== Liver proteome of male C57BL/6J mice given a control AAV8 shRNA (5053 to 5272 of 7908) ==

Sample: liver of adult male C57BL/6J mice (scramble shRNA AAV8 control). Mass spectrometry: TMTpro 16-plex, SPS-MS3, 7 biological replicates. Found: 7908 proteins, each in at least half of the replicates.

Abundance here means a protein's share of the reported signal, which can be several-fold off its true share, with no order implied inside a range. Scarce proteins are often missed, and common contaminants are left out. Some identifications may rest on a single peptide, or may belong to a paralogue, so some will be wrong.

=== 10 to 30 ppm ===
• Ace – Angiotensin-converting enzyme
• Adam23 – Disintegrin and metalloproteinase domain-containing protein 23
• Adgrf5 – Adhesion G protein-coupled receptor F5
• Apoo – MICOS complex subunit Mic26
• Arap3 – Arf-GAP with Rho-GAP domain, ANK repeat and PH domain-containing protein 3
• Arf5 – ADP-ribosylation factor 5
• Arhgef40 – Rho guanine nucleotide exchange factor 40
• Asah2 – Neutral ceramidase
• Atp6v0a2 – V-type proton ATPase 116 kDa subunit a 2
• Atpsckmt – ATP synthase subunit C lysine N-methyltransferase
• B3GNT2 – N-acetyllactosaminide beta-1,3-N-acetylglucosaminyltransferase 2
• B4galt1 – Beta-1,4-galactosyltransferase 1
• Borcs6 – BLOC-1-related complex subunit 6
• Cachd1 – VWFA and cache domain-containing protein 1
• Calcoco1 – Calcium-binding and coiled-coil domain-containing protein 1
• Calcrl – Calcitonin gene-related peptide type 1 receptor
• Caskin2 – Caskin-2
• Casp1 – Caspase-1
• Cc2d1a – Coiled-coil and C2 domain-containing protein 1A
• Ccnl2 – Cyclin-L2
• Ccny – Cyclin-Y
• Cd9 – CD9 antigen
• Cep170 – Centrosomal protein of 170 kDa
• Cep43 – Centrosomal protein 43
• Cfhr2 – Complement factor H-related 2
• Chchd2 – Coiled-coil-helix-coiled-coil-helix domain-containing protein 2
• Chchd4 – Mitochondrial intermembrane space import and assembly protein 40
• Cib1 – Calcium and integrin-binding protein 1
• Clp1 – Polyribonucleotide 5'-hydroxyl-kinase Clp1
• Cox14 – Cytochrome c oxidase assembly protein COX14
• Cox19 – Cytochrome c oxidase assembly protein COX19
• Creg1 – Protein CREG1
• Crem – cAMP-responsive element modulator
• Cttnbp2nl – CTTNBP2 N-terminal-like protein
• Cygb – Cytoglobin
• Dab2ip – Disabled homolog 2-interacting protein
• Dbn1 – Drebrin
• Dcaf13 – DDB1- and CUL4-associated factor 13
• Dcaf6 – DDB1- and CUL4-associated factor 6
• Ddx19b – DEAD (Asp-Glu-Ala-Asp) box polypeptide 19b
• Ddx51 – ATP-dependent RNA helicase DDX51
• Derl2 – Derlin-2
• Dhx32 – Putative pre-mRNA-splicing factor ATP-dependent RNA helicase DHX32
• Dip2a – Disco-interacting protein 2 homolog A
• Dlc1 – Rho GTPase-activating protein 7
• Dmap1 – DNA methyltransferase 1-associated protein 1
• Dmtn – Dematin
• Dnajc22 – DnaJ homolog subfamily C member 22
• Dnph1 – 5-hydroxymethyl-dUMP N-hydrolase
• Dock6 – Dedicator of cytokinesis protein 6
• Eef2k – Eukaryotic elongation factor 2 kinase
• Emd – Emerin
• Entpd1 – Ectonucleoside triphosphate diphosphohydrolase 1
• Esrra – Steroid hormone receptor ERR1
• Fadd – FAS-associated death domain protein
• Fads6 – Fatty acid desaturase 6
• Fam120c – Constitutive coactivator of PPAR-gamma-like protein 2
• Fcn1 – Ficolin-1
• Fer – Tyrosine-protein kinase Fer
• Fez2 – Fasciculation and elongation protein zeta-2
• Fgf1 – Fibroblast growth factor 1
• Fnbp4 – Formin-binding protein 4
• Gjb2 – Gap junction beta-2 protein
• Gmfg – Glia maturation factor gamma
• Golga7 – Golgin subfamily A member 7
• Gprc5c – G protein-coupled receptor, family C, group 5, member C
• Gpx7 – Glutathione peroxidase 7
• Grn – Progranulin
• Gstp3 – Glutathione S-transferase pi 3
• Guk1 – Guanylate kinase
• Hdac10 – Polyamine deacetylase HDAC10
• Hexim1 – Protein HEXIM1
• Igkv6-23 – Immunoglobulin kappa variable 6-23
• Igkv8-24 – Immunoglobulin kappa chain variable 8-24
• Immp2l – Mitochondrial inner membrane protease subunit 2
• Inpp4a – Inositol polyphosphate-4-phosphatase type I A
• IntS13 – Integrator complex subunit 13
• Ints2 – Integrator complex subunit 2
• Ip6k1 – Inositol hexakisphosphate kinase 1
• Kalrn – Kalirin
• Kat2b – Histone acetyltransferase KAT2B
• Kctd10 – BTB/POZ domain-containing adapter for CUL3-mediated RhoA degradation protein 3
• Klhl25 – Kelch-like protein 25
• Lcmt1 – Leucine carboxyl methyltransferase 1
• Lemd3 – Inner nuclear membrane protein Man1
• Lpin3 – Phosphatidate phosphatase LPIN3
• Ltv1 – Protein LTV1 homolog
• Lyve1 – Lymphatic vessel endothelial hyaluronic acid receptor 1
• Mad2l1 – Mitotic spindle assembly checkpoint protein MAD2A
• Maea – E3 ubiquitin-protein transferase MAEA
• Map2k5 – Dual specificity mitogen-activated protein kinase kinase 5
• Map2k6 – Dual specificity mitogen-activated protein kinase kinase 6
• Map3k2 – Mitogen-activated protein kinase kinase kinase 2
• Map3k4 – Mitogen-activated protein kinase kinase kinase 4
• Mapk8 – Mitogen-activated protein kinase 8
• Mast2 – Microtubule-associated serine/threonine-protein kinase 2
• Mcl1 – Induced myeloid leukemia cell differentiation protein Mcl-1 homolog
• Mcm2 – DNA replication licensing factor MCM2
• Mcm6 – DNA replication licensing factor MCM6
• Mdc1 – Mediator of DNA damage checkpoint protein 1
• Mettl9 – Protein-L-histidine N-pros-methyltransferase
• Mfap4 – Microfibril-associated glycoprotein 4
• Minar2 – Major intrinsically disordered NOTCH2-binding receptor 1-like homolog
• Minpp1 – Multiple inositol polyphosphate phosphatase 1
• Mlh1 – DNA mismatch repair protein Mlh1
• Mphosph8 – M-phase phosphoprotein 8
• Mrpl35 – Large ribosomal subunit protein bL35m
• Mrpl49 – Large ribosomal subunit protein mL49
• Mrpl52 – Large ribosomal subunit protein mL52
• Mup21 – Major urinary protein 21
• Myl12a – Myosin, light chain 12A, regulatory, non-sarcomeric
• Myo10 – Unconventional myosin-X
• N4bp2 – NEDD4-binding protein 2
• Ncoa2 – Nuclear receptor coactivator 2
• Ncor1 – Nuclear receptor corepressor 1
• Ndufa3 – NADH dehydrogenase [ubiquinone] 1 alpha subcomplex subunit 3
• Ndufb2 – NADH dehydrogenase [ubiquinone] 1 beta subcomplex subunit 2, mitochondrial
• Nectin3 – Nectin-3
• Nelfe – Negative elongation factor E
• Nfatc3 – Nuclear factor of activated T-cells, cytoplasmic 3
• Nfyc – Nuclear transcription factor Y subunit gamma
• Nhej1 – Non-homologous end-joining factor 1
• Nip7 – 60S ribosome subunit biogenesis protein NIP7 homolog
• Nkiras2 – NF-kappa-B inhibitor-interacting Ras-like protein 2
• Nrbp1 – Nuclear receptor-binding protein
• Nucb2 – Nucleobindin-2
• Nup35 – Nucleoporin NUP35
• Nxt2 – NTF2-related export protein 2
• Oas1a – 2'-5'-oligoadenylate synthase 1A
• Otud6b – Deubiquitinase OTUD6B
• Otud7a – OTU domain-containing protein 7A
• P04940 – Ig kappa chain V-VI region NQ2-17.4.1
• Pars2 – Probable proline--tRNA ligase, mitochondrial
• Pcid2 – PCI domain-containing protein 2
• Pdlim7 – PDZ and LIM domain protein 7
• Pet100 – Protein PET100 homolog, mitochondrial
• Phldb1 – Pleckstrin homology-like domain family B member 1
• Phykpl – 5-phosphohydroxy-L-lysine phospho-lyase
• Pi4k2b – Phosphatidylinositol 4-kinase type 2-beta
• Pigb – GPI alpha-1,2-mannosyltransferase 3
• Pik3cb – Phosphatidylinositol 4,5-bisphosphate 3-kinase catalytic subunit beta isoform
• Pnisr – Arginine/serine-rich protein PNISR
• Pnkd – Probable thioesterase PNKD
• Polr1b – DNA-directed RNA polymerase I subunit RPA2
• Polr1e – DNA-directed RNA polymerase I subunit RPA49
• Ppara – Peroxisome proliferator-activated receptor alpha
• Ppm1l – Protein phosphatase 1L
• Ppp6r2 – Serine/threonine-protein phosphatase 6 regulatory subunit 2
• Prkdc – DNA-dependent protein kinase catalytic subunit
• Ptprg – Receptor-type tyrosine-protein phosphatase gamma
• Pus7 – Pseudouridylate synthase 7 homolog
• Q8C3W1 – Uncharacterized protein C1orf198 homolog
• R3hcc1 – R3H and coiled-coil domain-containing protein 1
• Rab29 – Ras-related protein Rab-7L1
• Rabepk – Rab9 effector protein with kelch motifs
• Rabl3 – Rab-like protein 3
• Rbfox2 – RNA binding protein fox-1 homolog 2
• Rex1bd – Required for excision 1-B domain-containing protein
• Rexo4 – RNA exonuclease 4
• Rnf135 – E3 ubiquitin-protein ligase RNF135
• Rnf214 – RING finger protein 214
• Rngtt – mRNA-capping enzyme
• Rpe – Ribulose-phosphate 3-epimerase
• Rps6kb2 – Ribosomal protein S6 kinase beta-2
• Rreb1 – Ras-responsive element-binding protein 1
• Rrp1 – Ribosomal RNA processing protein 1 homolog A
• Rsrc2 – Arginine/serine-rich coiled-coil protein 2
• Sc5d – Lathosterol oxidase
• Scaf1 – Splicing factor, arginine/serine-rich 19
• Sec11c – Signal peptidase complex catalytic subunit SEC11C
• Senp3 – Sentrin-specific protease 3
• Serac1 – Protein SERAC1
• Sgk3 – Serine/threonine-protein kinase Sgk3
• Sirpa – Tyrosine-protein phosphatase non-receptor type substrate 1
• Slc17a4 – Probable small intestine urate exporter
• Slc23a1 – Solute carrier family 23 member 1
• Slc40a1 – Ferroportin
• Slc6a6 – Sodium- and chloride-dependent taurine transporter
• Smim20 – Small integral membrane protein 20
• Smpd4 – Sphingomyelin phosphodiesterase 4
• Snrpe – Small nuclear ribonucleoprotein E
• Spag7 – Sperm-associated antigen 7
• Srd5a1 – 3-oxo-5-alpha-steroid 4-dehydrogenase 1
• Srfbp1 – Serum response factor-binding protein 1
• Stambp – STAM-binding protein
• Stk4 – Serine/threonine-protein kinase 4
• Sumf1 – Formylglycine-generating enzyme
• Taf6 – Transcription initiation factor TFIID subunit 6
• Tbc1d10a – TBC1 domain family member 10A
• Tcea3 – Transcription elongation factor A protein 3
• Tcn2 – Transcobalamin-2
• Tdrp – Testis development-related protein
• Timd2 – T-cell immunoglobulin and mucin domain-containing protein 2
• Timm17a – Mitochondrial import inner membrane translocase subunit Tim17-A
• Tmcc2 – Transmembrane and coiled-coil domains protein 2
• Tmem258 – Dolichyl-diphosphooligosaccharide--protein glycosyltransferase subunit TMEM258
• Tmem63b – Mechanosensitive cation channel TMEM63B
• Tmod1 – Tropomodulin-1
• Tnfaip1 – BTB/POZ domain-containing adapter for CUL3-mediated RhoA degradation protein 2
• Tox4 – TOX high mobility group box family member 4
• Tpm2 – Tropomyosin beta chain
• Tppp3 – Tubulin polymerization-promoting protein family member 3
• Tra2a – Transformer-2 protein homolog alpha
• Tram2 – Translocating chain-associated membrane protein 2
• Ttc17 – Tetratricopeptide repeat protein 17
• Tubg1 – Tubulin gamma-1 chain
• Twsg1 – Twisted gastrulation protein homolog 1
• Tyw5 – tRNA wybutosine-synthesizing protein 5
• Ubl7 – Ubiquitin-like protein 7
• Uqcc2 – Ubiquinol-cytochrome c reductase complex assembly factor 2
• Usf2 – Upstream stimulatory factor 2
• Utp15 – U3 small nucleolar RNA-associated protein 15 homolog
• Vmp1 – Vacuole membrane protein 1
• Vps13b – Intermembrane lipid transfer protein VPS13B
• Wdr20 – WD repeat-containing protein 20
• Wdr41 – WD repeat-containing protein 41
• Xrcc1 – DNA repair protein XRCC1
• Ypel5 – Protein yippee-like 5
• Zbtb8os – Protein archease
• Znf706 – Zinc finger protein 706